# Gpc2 (Glypican-2), Mus musculus

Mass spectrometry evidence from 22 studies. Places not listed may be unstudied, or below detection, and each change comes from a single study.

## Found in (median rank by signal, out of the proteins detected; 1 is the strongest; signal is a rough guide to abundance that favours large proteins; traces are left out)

  primary neurons [no. 610 of 9200 (1 study)]
  cortical cultures [no. 560 of 1100 (1 study)]
  cortical neurons [no. 1200 of 4900 (7 studies, 580 to 2800)]
  neocortex [no. 2000 of 5100 (1 study)]
  cortico-hippocampal neurons [no. 2000 of 4000 (1 study)]
  embryonic cerebral cortex [no. 2700 of 6200 (2 studies, 2100 to 3300)]
  cortical neurons (Mus musculus with West Nile virus) [no. 3100 of 4800 (1 study)]
  hippocampal neurons [no. 3900 of 7300 (2 studies, 3800 to 3900)]
  embryo head [no. 4500 of 7400 (1 study)]
  somites [no. 4600 of 7500 (1 study)]
  anterior presomitic mesoderm [no. 4900 of 7500 (1 study)]
  posterior presomitic mesoderm [no. 5200 of 7800 (1 study)]

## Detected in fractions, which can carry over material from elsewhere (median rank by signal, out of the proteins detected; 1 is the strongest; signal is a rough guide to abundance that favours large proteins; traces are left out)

  primary neurons, culture medium [no. 140 of 470 (1 study)]
  cortical neurons, axons [no. 300 of 1100 (1 study)]
  frontal cortex, synaptosomes [no. 500 of 3000 (1 study)]
  neocortex, polysomes [no. 550 of 2000 (1 study)]

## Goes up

  E15.5 vs E14 — neocortex lysate of CD-1 mice — 1.8x (n=3)
  early pachytene vs zygotene spermatocytes — sorted male germ cells from mouse testis — 1.6x (n=3)

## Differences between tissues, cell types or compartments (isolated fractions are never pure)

  nucleus vs whole cell input — mouse neural stem cells — 1.7x higher (n=4)